Proteins in the 78,000 g pellet of Saccharomyces cerevisiae spheroplast lysate [1-234 of 2811]

This is the highest-speed pellet (78,000 g, 30 min) in a differential centrifugation series of lysed yeast spheroplasts from glucose-grown, unstressed cultures. It collects the smallest particles that remain after the earlier spins.

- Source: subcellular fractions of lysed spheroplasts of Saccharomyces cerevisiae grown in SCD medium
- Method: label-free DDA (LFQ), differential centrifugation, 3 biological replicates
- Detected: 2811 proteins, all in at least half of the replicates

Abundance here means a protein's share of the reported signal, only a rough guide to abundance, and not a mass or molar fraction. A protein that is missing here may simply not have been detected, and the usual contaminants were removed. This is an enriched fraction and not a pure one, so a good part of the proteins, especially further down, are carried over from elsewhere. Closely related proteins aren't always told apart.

- RPL4A, Large ribosomal subunit protein uL4A	2.6%, usual location: cytoplasm and nucleus
- TEF1, Elongation factor 1-alpha	2.5%, usual location: cytoplasm and cytoskeleton
- RPL13B, Large ribosomal subunit protein eL13B	1.7%, usual location: cytoplasm
- RPS3, Small ribosomal subunit protein uS3	1.5%, usual location: cytoplasm
- RPS2, Small ribosomal subunit protein uS5	1.5%, usual location: cytoplasm and nucleus
- RPL8B, Large ribosomal subunit protein eL8B	1.4%, usual location: cytoplasm
- RPL20B/RPL20A, Large ribosomal subunit protein eL20B	1.3%, usual location: cytoplasm
- RPS7A, Small ribosomal subunit protein eS7A	1.3%, usual location: cytoplasm and nucleus
- RPS8B/RPS8A, Small ribosomal subunit protein eS8B	1.3%, usual location: cytoplasm
- RPL17B, Large ribosomal subunit protein uL22B	1.2%, usual location: cytoplasm
- RPL3, Large ribosomal subunit protein uL3	1.2%, usual location: cytoplasm
- RPS16B/RPS16A, Small ribosomal subunit protein uS9B	1.2%, usual location: cytoplasm
- RPS27B/RPS27A, Small ribosomal subunit protein eS27B	1.2%, usual location: cytoplasm
- STM1, Suppressor protein STM1	1.1%, usual location: cytoplasm and nucleus
- RPL7B, Large ribosomal subunit protein uL30B	1.1%, usual location: cytoplasm
- RPL1B/RPL1A, Large ribosomal subunit protein uL1B	1.1%, usual location: cytoplasm
- RPL27A/RPL27B, Large ribosomal subunit protein eL27A	1%, usual location: cytoplasm
- RPL26B, Large ribosomal subunit protein uL24B	1%, usual location: cytoplasm
- RPL31A, Large ribosomal subunit protein eL31A	1%, usual location: cytoplasm
- RPS18B/RPS18A, Small ribosomal subunit protein uS13B	1%, usual location: cytoplasm
- RPP0, Large ribosomal subunit protein uL10	1%, usual location: cytoplasm
- RPS0B, Small ribosomal subunit protein uS2B	0.99%, usual location: cytoplasm
- HYP2, Eukaryotic translation initiation factor 5A-1	0.98%, usual location: cytoplasm
- RPS1A, Small ribosomal subunit protein eS1A	0.98%, usual location: cytoplasm
- RPL35B/RPL35A, Large ribosomal subunit protein uL29B	0.97%, usual location: cytoplasm
- RPL2B/RPL2A, Large ribosomal subunit protein uL2B	0.97%, usual location: cytoplasm
- RPL9A, Large ribosomal subunit protein uL6A	0.94%, usual location: cytoplasm
- RPS6B/RPS6A, Small ribosomal subunit protein eS6B	0.93%, usual location: cytoplasm and nucleus
- RPS20, Small ribosomal subunit protein uS10	0.92%, usual location: cytoplasm
- RPL18B/RPL18A, Large ribosomal subunit protein eL18B	0.91%, usual location: cytoplasm
- RPS14A, Small ribosomal subunit protein uS11A	0.9%, usual location: cytoplasm and nucleus
- RPS10A/RPS10B, Small ribosomal subunit protein eS10A	0.88%, usual location: cytoplasm
- RPL6B, Large ribosomal subunit protein eL6B	0.87%, usual location: cytoplasm
- RPL25, Large ribosomal subunit protein uL23	0.86%, usual location: cytoplasm
- RPL12B/RPL12A, Large ribosomal subunit protein uL11B	0.86%, usual location: cytoplasm
- RPS13, Small ribosomal subunit protein uS15	0.86%, usual location: cytoplasm
- RPL32, Large ribosomal subunit protein eL32	0.86%, usual location: cytoplasm
- RPS17B/RPS17A, Small ribosomal subunit protein eS17B	0.85%, usual location: cytoplasm
- RPS4B/RPS4A, Small ribosomal subunit protein eS4B	0.85%, usual location: cytoplasm
- RPL28, Large ribosomal subunit protein uL15	0.85%, usual location: cytoplasm
- RPL5, Large ribosomal subunit protein uL18	0.84%, usual location: cytoplasm and nucleus
- RPS5, Small ribosomal subunit protein uS7	0.83%, usual location: cytoplasm
- RPL15A, Large ribosomal subunit protein eL15A	0.83%, usual location: cytoplasm
- RPS19B/RPS19A, Small ribosomal subunit protein eS19B	0.82%, usual location: cytoplasm
- RPS11B/RPS11A, Small ribosomal subunit protein uS17B	0.81%, usual location: cytoplasm
- RPS24B/RPS24A, Small ribosomal subunit protein eS24B	0.8%, usual location: cytoplasm
- RPL11A, Large ribosomal subunit protein uL5A	0.79%, usual location: cytoplasm and nucleus
- EFT1, Elongation factor 2	0.79%, usual location: cytoplasm
- RPS12, Small ribosomal subunit protein eS12	0.79%, usual location: cytoplasm
- RPP2A, Large ribosomal subunit protein P2A	0.78%, usual location: cytoplasm
- RPL21A, Large ribosomal subunit protein eL21A	0.77%, usual location: cytoplasm
- SSB1, Ribosome-associated molecular chaperone SSB1	0.76%, usual location: cytoplasm
- ASC1, Small ribosomal subunit protein RACK1	0.74%, usual location: cytoplasm
- RPL34A/RPL34B, Large ribosomal subunit protein eL34A	0.73%, usual location: cytoplasm
- RPP2B, Large ribosomal subunit protein P2B	0.73%, usual location: cytoplasm
- RPS26A, Small ribosomal subunit protein eS26A	0.72%, usual location: cytoplasm
- RPL14B/RPL14A, Large ribosomal subunit protein eL14B	0.71%, usual location: cytoplasm
- RPS15, Small ribosomal subunit protein uS19	0.71%, usual location: cytoplasm
- RPL19B/RPL19A, Large ribosomal subunit protein eL19	0.7%, usual location: cytoplasm
- YEF3, Elongation factor 3A	0.67%, usual location: cytoplasm and cytosol
- RPS21B, Small ribosomal subunit protein eS21B	0.67%, usual location: cytoplasm
- RPL36B, Large ribosomal subunit protein eL36B	0.66%, usual location: cytoplasm
- RPS9B, Small ribosomal subunit protein uS4B	0.65%, usual location: cytoplasm and nucleus
- RPS25A/RPS25B, Small ribosomal subunit protein eS25A	0.64%, usual location: cytoplasm
- RPL22A, Large ribosomal subunit protein eL22A	0.63%, usual location: cytoplasm
- RPL7A, Large ribosomal subunit protein uL30A	0.63%, usual location: cytoplasm
- RPL10, Large ribosomal subunit protein uL16	0.62%, usual location: cytoplasm
- RPL30, Large ribosomal subunit protein eL30	0.59%, usual location: cytoplasm
- RPP1B, Large ribosomal subunit protein P1B	0.58%, usual location: cytoplasm
- RPL38, Large ribosomal subunit protein eL38	0.57%, usual location: cytoplasm
- RPL42B/RPL42A, Large ribosomal subunit protein eL42B	0.56%, usual location: cytoplasm
- RPS22B/RPS22A, Small ribosomal subunit protein uS8B	0.56%, usual location: cytoplasm
- RPL33A, Large ribosomal subunit protein eL33A	0.56%, usual location: cytoplasm
- RPS23B/RPS23A, Small ribosomal subunit protein uS12B	0.54%, usual location: cytoplasm
- RPP1A, Large ribosomal subunit protein P1A	0.52%, usual location: cytoplasm
- RPL23B/RPL23A, Large ribosomal subunit protein uL14B	0.52%, usual location: cytoplasm
- CDS1, Phosphatidate cytidylyltransferase	0.51%, usual location: endoplasmic reticulum and cytoplasmic vesicle
- RPL16B, Large ribosomal subunit protein uL13B	0.5%, usual location: cytoplasm
- RPS1B, Small ribosomal subunit protein eS1B	0.48%, usual location: cytoplasm
- EGD2, Nascent polypeptide-associated complex subunit alpha	0.48%, usual location: cytoplasm and nucleus
- RPS30B/RPS30A, Small ribosomal subunit protein eS30B	0.46%, usual location: cytoplasm
- TDH3, Glyceraldehyde-3-phosphate dehydrogenase 3	0.45%, usual location: cytoplasm and mitochondrion
- RPS28B, Small ribosomal subunit protein eS28B	0.43%, usual location: cytoplasm
- EGD1, Nascent polypeptide-associated complex subunit beta-1	0.41%, usual location: cytoplasm and nucleus
- RPS29B, Small ribosomal subunit protein uS14B	0.4%, usual location: cytoplasm
- RPL43B/RPL43A, Large ribosomal subunit protein eL43B	0.37%, usual location: cytoplasm
- RPL6A, Large ribosomal subunit protein eL6A	0.37%, usual location: cytoplasm
- RPL33B, Large ribosomal subunit protein eL33B	0.35%, usual location: cytoplasm
- RPL16A, Large ribosomal subunit protein uL13A	0.34%, usual location: cytoplasm
- RPS7B, Small ribosomal subunit protein eS7B	0.31%, usual location: cytoplasm and nucleus
- PGK1, Phosphoglycerate kinase	0.3%, usual location: cytoplasm and mitochondrion
- RPS31, Ubiquitin-ribosomal protein eS31 fusion protein	0.28%, usual location: cytoplasm and nucleus
- RPL24A, Large ribosomal subunit protein eL24A	0.27%, usual location: cytoplasm
- RPL24B, Large ribosomal subunit protein eL24B	0.26%, usual location: cytoplasm
- RPS29A, Small ribosomal subunit protein uS14A	0.26%, usual location: cytoplasm
- HHF1, Histone H4	0.26%, usual location: nucleus and chromosome
- IMD4, Inosine-5'-monophosphate dehydrogenase 4	0.25%, usual location: cytoplasm
- SSZ1, Ribosome-associated complex subunit SSZ1	0.25%, usual location: cytoplasm
- RPL4B, Large ribosomal subunit protein uL4B	0.25%, usual location: cytoplasm and nucleus
- HTB2, Histone H2B.2	0.23%, usual location: nucleus and chromosome
- RPL37A, Large ribosomal subunit protein eL37A	0.22%, usual location: cytoplasm
- GND1, 6-phosphogluconate dehydrogenase, decarboxylating 1	0.21%, usual location: cytoplasm
- TY1B-PR1, Transposon Ty1-PR1 Gag-Pol polyprotein	0.21%, usual location: cytoplasm and nucleus
- RPL21B, Large ribosomal subunit protein eL21B	0.21%, usual location: cytoplasm
- TMA19, Translationally-controlled tumor protein homolog	0.19%, usual location: cytoplasm and cytoskeleton
- RPL8A, Large ribosomal subunit protein eL8A	0.19%, usual location: cytoplasm
- MRT4, Ribosome assembly factor MRT4	0.18%, usual location: nucleus and nucleolus
- PDC1, Pyruvate decarboxylase isozyme 1	0.17%, usual location: cytoplasm and nucleus
- SUP35, Eukaryotic peptide chain release factor GTP-binding subunit	0.17%, usual location: cytoplasm
- RPS0A, Small ribosomal subunit protein uS2A	0.16%, usual location: cytoplasm
- PFK2, ATP-dependent 6-phosphofructokinase subunit beta	0.15%, usual location: cytoplasm and mitochondrion
- NOP1, rRNA 2'-O-methyltransferase fibrillarin	0.15%, usual location: nucleus and nucleolus
- MBF1, Multiprotein-bridging factor 1	0.15%, usual location: cytoplasm and nucleus
- PFK1, ATP-dependent 6-phosphofructokinase subunit alpha	0.13%, usual location: cytoplasm and mitochondrion
- SSB2, Ribosome-associated molecular chaperone SSB2	0.13%, usual location: cytoplasm
- NOP56, Nucleolar protein 56	0.13%, usual location: nucleus and nucleolus
- HTA2/HTA1, Histone H2A.2	0.13%, usual location: nucleus and chromosome
- RPL37B, Large ribosomal subunit protein eL37B	0.13%, usual location: cytoplasm
- CDC19, Pyruvate kinase 1	0.13%
- ZUO1, Zuotin	0.13%, usual location: cytoplasm
- ACC1, Acetyl-CoA carboxylase	0.12%, usual location: cytoplasm and endoplasmic reticulum
- RBG1, Ribosome-interacting GTPase 1	0.12%, usual location: cytoplasm
- ENO2, Enolase 2	0.12%, usual location: cytoplasm
- TIF3, Eukaryotic translation initiation factor 4B	0.12%
- RLI1, Translation initiation factor RLI1	0.11%, usual location: cytoplasm and nucleus
- CBF5, H/ACA ribonucleoprotein complex subunit CBF5	0.11%, usual location: nucleus and nucleolus
- SNU13, 13 kDa ribonucleoprotein-associated protein	0.11%, usual location: nucleus and nucleolus
- SSN3, Meiotic mRNA stability protein kinase SSN3	0.1%, usual location: nucleus
- IMD3, Inosine-5'-monophosphate dehydrogenase 3	0.1%, usual location: cytoplasm
- NOP58, Nucleolar protein 58	0.097%, usual location: nucleus and nucleolus
- RPL31B, Large ribosomal subunit protein eL31B	0.097%, usual location: cytoplasm
- SSA2, Heat shock protein SSA2	0.095%, usual location: cytoplasm and secreted
- ARO2, Chorismate synthase ARO2	0.094%
- GAR1, H/ACA ribonucleoprotein complex subunit GAR1	0.092%, usual location: nucleus and nucleolus
- EFB1, Elongation factor 1-beta	0.092%
- TIF34, Eukaryotic translation initiation factor 3 subunit I	0.091%, usual location: cytoplasm
- TIF6, Eukaryotic translation initiation factor 6	0.091%, usual location: cytoplasm and nucleus
- FAS1, Fatty acid synthase subunit beta	0.09%
- DED1, ATP-dependent RNA helicase DED1	0.089%, usual location: cytoplasm
- RPL36A, Large ribosomal subunit protein eL36A	0.088%, usual location: cytoplasm
- ACS2, Acetyl-coenzyme A synthetase 2	0.086%, usual location: cytoplasm and nucleus
- RPL22B, Large ribosomal subunit protein eL22B	0.08%, usual location: cytoplasm
- SHM2, Serine hydroxymethyltransferase, cytosolic	0.08%, usual location: cytoplasm
- FBA1, Fructose-bisphosphate aldolase	0.08%
- UGP1, UTP--glucose-1-phosphate uridylyltransferase	0.079%
- NSI1, RNA polymerase I termination factor	0.078%, usual location: nucleus and nucleolus
- ADH1, Alcohol dehydrogenase 1	0.078%, usual location: cytoplasm
- DBP2, ATP-dependent RNA helicase DBP2	0.077%, usual location: cytoplasm and nucleus
- SCP160, Protein SCP160	0.077%, usual location: endoplasmic reticulum and nucleus
- IRC20, Uncharacterized ATP-dependent helicase IRC20	0.077%, usual location: nucleus
- ADE3, C-1-tetrahydrofolate synthase, cytoplasmic	0.075%, usual location: cytoplasm and nucleus
- SRO9, RNA-binding protein SRO9	0.073%, usual location: cytoplasm
- SUI1, Eukaryotic translation initiation factor eIF-1	0.072%
- CDC33, Eukaryotic translation initiation factor 4E	0.072%, usual location: cytoplasm and nucleus
- MFT1, THO complex subunit MFT1	0.071%, usual location: nucleus
- NHP2, H/ACA ribonucleoprotein complex subunit NHP2	0.071%, usual location: nucleus and nucleolus
- TIF1, ATP-dependent RNA helicase eIF4A	0.071%, usual location: cytoplasm
- BFR1, Nuclear segregation protein BFR1	0.07%
- GPM1, Phosphoglycerate mutase 1	0.07%, usual location: cytoplasm and mitochondrion
- SUI2, Eukaryotic translation initiation factor 2 subunit alpha	0.069%, usual location: cytoplasm and cytosol
- SSD1, Protein SSD1	0.069%
- UTP20, U3 small nucleolar RNA-associated protein 20	0.069%, usual location: cytoplasm and nucleus
- RPS21A, Small ribosomal subunit protein eS21A	0.069%, usual location: cytoplasm
- ARB1, ABC transporter ATP-binding protein ARB1	0.067%, usual location: cytoplasm and nucleus
- TRA1, SAGA complex/NuA4 acetyltransferase complex subunit TRA1	0.067%, usual location: nucleus
- GCD11, Eukaryotic translation initiation factor 2 subunit gamma	0.065%, usual location: cytoplasm and cytosol
- NSR1, Nuclear localization sequence-binding protein	0.064%, usual location: nucleus and nucleolus
- OLA1, Obg-like ATPase 1	0.063%, usual location: cytoplasm
- SUB2, ATP-dependent RNA helicase SUB2	0.063%, usual location: nucleus
- MAP1, Methionine aminopeptidase 1	0.062%, usual location: cytoplasm
- PYK2, Pyruvate kinase 2	0.061%
- SEC23, Protein transport protein SEC23	0.061%, usual location: cytoplasmic vesicle and copii-coated vesicle membrane
- UTP4, U3 small nucleolar RNA-associated protein 4	0.061%, usual location: nucleus and nucleolus
- MAK21, Ribosome biogenesis protein MAK21	0.061%, usual location: nucleus and nucleolus
- CLU1, Clustered mitochondria protein 1	0.059%, usual location: cytoplasm
- EPL1, Enhancer of polycomb-like protein 1	0.059%, usual location: nucleus
- FAS2, Fatty acid synthase subunit alpha	0.057%
- PRT1, Eukaryotic translation initiation factor 3 subunit B	0.055%, usual location: cytoplasm
- SUP45, Eukaryotic peptide chain release factor subunit 1	0.055%, usual location: cytoplasm
- PAB1, Polyadenylate-binding protein, cytoplasmic and nuclear	0.055%, usual location: cytoplasm and nucleus
- FUN12, Eukaryotic translation initiation factor 5B	0.055%, usual location: cytoplasm
- YDJ1, Mitochondrial protein import protein MAS5	0.055%, usual location: cytoplasm and perinuclear region
- HHT1, Histone H3	0.054%, usual location: nucleus and chromosome
- RPG1, Eukaryotic translation initiation factor 3 subunit A	0.054%, usual location: cytoplasm
- RPL9B, Large ribosomal subunit protein uL6B	0.053%, usual location: cytoplasm
- YRA1, RNA annealing protein YRA1	0.053%, usual location: nucleus
- ARP3, Actin-related protein 3	0.053%, usual location: cytoplasm and cytoskeleton
- NOP2, 25S rRNA (cytosine(2870)-C(5))-methyltransferase	0.052%, usual location: nucleus and nucleolus
- TDH2, Glyceraldehyde-3-phosphate dehydrogenase 2	0.051%, usual location: cytoplasm
- BRX1, Ribosome biogenesis protein BRX1	0.048%, usual location: nucleus and nucleolus
- PRP6, Pre-mRNA-splicing factor 6	0.048%, usual location: nucleus
- TEF4, Elongation factor 1-gamma 2	0.048%, usual location: cytoplasm
- TCP1, T-complex protein 1 subunit alpha	0.047%, usual location: cytoplasm
- HMO1, High mobility group protein 1	0.047%, usual location: nucleus and nucleolus
- NOG1, Nucleolar GTP-binding protein 1	0.047%, usual location: nucleus and nucleolus
- AIM3, Altered inheritance of mitochondria protein 3	0.047%, usual location: membrane raft
- SBP1, Single-stranded nucleic acid-binding protein	0.047%, usual location: cytoplasm and nucleus
- TMA7, Translation machinery-associated protein 7	0.046%, usual location: cytoplasm and nucleus
- TIF35, Eukaryotic translation initiation factor 3 subunit G	0.046%, usual location: cytoplasm
- MDJ1, DnaJ homolog 1, mitochondrial	0.046%, usual location: mitochondrion
- RPL29, Large ribosomal subunit protein eL29	0.044%, usual location: cytoplasm
- RPA34, DNA-directed RNA polymerase I subunit RPA34	0.044%, usual location: nucleus and nucleolus
- RPO26, DNA-directed RNA polymerases I, II, and III subunit RPABC2	0.043%, usual location: cytoplasm and nucleus
- RRP5, rRNA biogenesis protein RRP5	0.043%, usual location: nucleus and nucleolus
- SUI3, Eukaryotic translation initiation factor 2 subunit beta	0.043%, usual location: cytoplasm and cytosol
- YGR054W, Eukaryotic translation initiation factor 2A	0.042%
- NOP7, Pescadillo homolog	0.042%, usual location: nucleus and nucleolus
- NIP1, Eukaryotic translation initiation factor 3 subunit C	0.041%, usual location: cytoplasm
- NOP10, H/ACA ribonucleoprotein complex subunit NOP10	0.041%, usual location: nucleus and nucleolus
- HHO1, Histone H1	0.04%, usual location: nucleus and chromosome
- UTP9, U3 small nucleolar RNA-associated protein 9	0.04%, usual location: nucleus and nucleolus
- NPL3, Serine/arginine (SR)-type shuttling mRNA binding protein NPL3	0.04%, usual location: cytoplasm and nucleus
- EBP2, rRNA-processing protein EBP2	0.039%, usual location: nucleus and nucleolus
- ARX1, Probable metalloprotease ARX1	0.039%, usual location: cytoplasm and nucleus
- GVP36, Protein GVP36	0.038%, usual location: Golgi
- DBP3, ATP-dependent RNA helicase DBP3	0.038%, usual location: nucleus and nucleolus
- RPA190, DNA-directed RNA polymerase I subunit RPA190	0.037%, usual location: nucleus and nucleolus
- KRE33, RNA cytidine acetyltransferase	0.037%, usual location: nucleus and nucleolus
- NAN1, NET1-associated nuclear protein 1	0.036%, usual location: nucleus and nucleolus
- RPC40, DNA-directed RNA polymerases I and III subunit RPAC1	0.036%, usual location: nucleus and nucleolus
- PRI1, DNA primase small subunit	0.036%
- CIC1, Proteasome-interacting protein CIC1	0.035%, usual location: nucleus and nucleolus
- VMA1, V-type proton ATPase catalytic subunit A	0.035%, usual location: vacuole
- VPS1, Vacuolar protein sorting-associated protein 1	0.035%, usual location: cytoplasm and cytoskeleton
- FPR4, FK506-binding protein 4	0.035%, usual location: nucleus
- SEC24, Protein transport protein SEC24	0.034%, usual location: cytoplasm and cytoplasmic vesicle
- ERB1, Ribosome biogenesis protein ERB1	0.033%, usual location: nucleus and nucleolus
- SIS1, Protein SIS1	0.033%, usual location: cytoplasm and nucleus
- SSE1, Heat shock protein homolog SSE1	0.033%, usual location: cytoplasm
- NOP15, Ribosome biogenesis protein 15	0.033%, usual location: cytoplasm and nucleus
- PRP43, Pre-mRNA-splicing factor ATP-dependent RNA helicase PRP43	0.033%, usual location: nucleus
- NHP6A, Non-histone chromosomal protein 6A	0.032%, usual location: nucleus and chromosome
- FPR3, Peptidyl-prolyl cis-trans isomerase	0.032%, usual location: nucleus and nucleolus
- HEF3, Elongation factor 3B	0.031%, usual location: cytoplasm

Ribosomal proteins dominate the list, accompanied by elongation factors EF-1 alpha and EF-2 (EFT1) and STM1, which binds ribosomes. This fits a pellet consisting largely of ribosomes and small vesicles.